# Mouse liver proteome after 16 weeks of Western diet with sugar water versus low-fat control diet

Male B6129SF1/J hybrid mice ate either a Western diet (40% of calories from fat, 0.15% cholesterol) with fructose–glucose drinking water, or a low-fat control diet with plain water, for 16 weeks. This regimen induces fatty liver with features of non-alcoholic fatty liver disease, including steatosis, hepatocyte ballooning and lobular inflammation. Whole liver was freeze-dried, and proteins left after a metabolite extraction were digested and measured by label-free mass spectrometry.

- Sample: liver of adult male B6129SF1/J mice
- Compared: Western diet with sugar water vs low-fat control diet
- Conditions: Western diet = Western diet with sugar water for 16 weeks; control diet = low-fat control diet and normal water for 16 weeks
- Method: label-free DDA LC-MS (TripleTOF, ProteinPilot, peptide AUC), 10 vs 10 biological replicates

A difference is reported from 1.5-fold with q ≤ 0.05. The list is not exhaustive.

Of 618 proteins compared, 24 were higher and 36 lower in “Western diet” than in “control diet”.

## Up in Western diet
gene	accession	name	fold_change	replicates_agreeing
Acaa1b	Q8VCH0	3-ketoacyl-CoA thiolase B, peroxisomal	13x	10/10
Cd36	Q08857	Platelet glycoprotein 4	7.8x	10/10
Acaa1a	Q921H8	3-ketoacyl-CoA thiolase A, peroxisomal	6.4x	10/10
Lamp1	P11438	Lysosome-associated membrane glycoprotein 1	5.5x	10/10
Hspg2	Q05793	Basement membrane-specific heparan sulfate proteoglycan core protein	4.2x	9/10
Haao	Q78JT3	3-hydroxyanthranilate 3,4-dioxygenase	4.2x	9/9
Bhmt	O35490	Betaine--homocysteine S-methyltransferase 1	3.8x	10/10
Lamp2	P17047	Lysosome-associated membrane glycoprotein 2	3.4x	10/10
Cyp3a11	Q64459	Cytochrome P450 3A11	3.3x	10/10
Prp4k	Q61136	Serine/threonine-protein kinase PRP4 homolog	3.3x	9/10
Aldh1a1	P24549	Aldehyde dehydrogenase 1A1	3.2x	9/10
Cyp2e1	Q05421	Cytochrome P450 2E1	3.1x	9/10
Inmt	P40936	Indolethylamine N-methyltransferase	3x	9/10
Ugp2	Q91ZJ5	UTP--glucose-1-phosphate uridylyltransferase	2.9x	9/10
Oat	P29758	Ornithine aminotransferase, mitochondrial	2.8x	9/10
Aldh3a2	P47740	Aldehyde dehydrogenase family 3 member A2	2.7x	10/10
Cd82	P40237	CD82 antigen	2.7x	10/10
Fbl	P35550	rRNA 2'-O-methyltransferase fibrillarin	2.7x	9/10
Akr1c6	P70694	Estradiol 17 beta-dehydrogenase 5	2.6x	9/10
Pc	Q05920	Pyruvate carboxylase, mitochondrial	2.6x	9/10
P4hb	P09103	Protein disulfide-isomerase	2.4x	9/10
Hsd17b4	P51660	Peroxisomal multifunctional enzyme type 2	2.1x	10/10
Thoc2	B1AZI6	THO complex subunit 2	1.8x	10/10
Art4	Q9CRA0	Ecto-ADP-ribosyltransferase 4	1.7x	10/10

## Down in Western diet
gene	protein_id	protein	fold_change	replicates_agreeing
Cd1d1	P11609	Antigen-presenting glycoprotein CD1d1	14x	10/10
Ndufs6	P52503	NADH dehydrogenase [ubiquinone] iron-sulfur protein 6, mitochondrial	6.7x	9/9
Apoc1	P34928	Apolipoprotein C-I	5.2x	10/10
Rpl29	P47915	Large ribosomal subunit protein eL29	4.7x	9/9
Srp14	P16254	Signal recognition particle 14 kDa protein	4.3x	8/9
Rpl22l1	Q9D7S7	Ribosomal protein eL22-like 1	3.9x	10/10
Mup3	P04939	Major urinary protein 3	3.7x	9/10
Atp1b1	P14094	Sodium/potassium-transporting ATPase subunit beta-1	3.4x	9/10
Coro1b	Q9WUM3	Coronin-1B	3.3x	10/10
Rpl31	P62900	Large ribosomal subunit protein eL31	3.3x	10/10
Pyurf	Q9D1C3	Protein preY, mitochondrial	3.3x	10/10
Timm8a1	Q9WVA2	Mitochondrial import inner membrane translocase subunit Tim8 A	3.2x	9/10
Mia3	Q8BI84	Transport and Golgi organization protein 1 homolog	3.2x	10/10
Cfd	P03953	Complement factor D	3x	10/10
Eef1a1	P10126	Elongation factor 1-alpha 1	3x	9/10
Sdhaf4	Q8BTE0	Succinate dehydrogenase assembly factor 4, mitochondrial	3x	9/10
Rps3	P62908	Small ribosomal subunit protein uS3	2.9x	9/9
Ndufb10	Q9DCS9	NADH dehydrogenase [ubiquinone] 1 beta subcomplex subunit 10	2.8x	10/10
Sars1	P26638	Serine--tRNA ligase, cytoplasmic	2.6x	10/10
Tubb4b	P68372	Tubulin beta-4B chain	2.5x	10/10
Pdcd5	P56812	Programmed cell death protein 5	2.5x	10/10
Dpp4	P28843	Dipeptidyl peptidase 4	2.5x	10/10
Rps25	P62852	Small ribosomal subunit protein eS25	2.5x	9/9
Glrx	Q9QUH0	Glutaredoxin-1	2.5x	10/10
Vtn	P29788	Vitronectin	2.4x	9/10
Hopx	Q8R1H0	Homeodomain-only protein	2.3x	9/9
Uqcr10	Q8R1I1	Cytochrome b-c1 complex subunit 9	2.3x	9/10
Timm13	P62075	Mitochondrial import inner membrane translocase subunit Tim13	2.3x	9/9
Rplp2	P99027	Large ribosomal subunit protein P2	2.3x	9/10
Sec16b	Q91XT4	Protein transport protein Sec16B	2.2x	10/10
Atp5f1b	P56480	ATP synthase F(1) complex catalytic subunit beta, mitochondrial	2.1x	10/10
Nedd8	P29595	Ubiquitin-like protein NEDD8	2.1x	9/10
Lgmn	O89017	Legumain	2x	10/10
Hnrnpa0	Q9CX86	Heterogeneous nuclear ribonucleoprotein A0	1.9x	8/10
Ctsf	Q9R013	Cathepsin F	1.8x	10/10
Lipa	Q9Z0M5	Lysosomal acid lipase/cholesteryl ester hydrolase	1.6x	10/10

Livers from Western-diet mice carry more of the fatty acid translocase CD36, the peroxisomal beta-oxidation enzymes ACAA1A, ACAA1B and HSD17B4, and CYP2E1, which fits a liver handling a heavy fatty acid load. CD1d, major urinary protein 3 and complement factor D are lower, along with several ribosomal proteins of both subunits. The two diets differ in fat, cholesterol and sugar intake at once, so no single dietary component can be credited for any one change.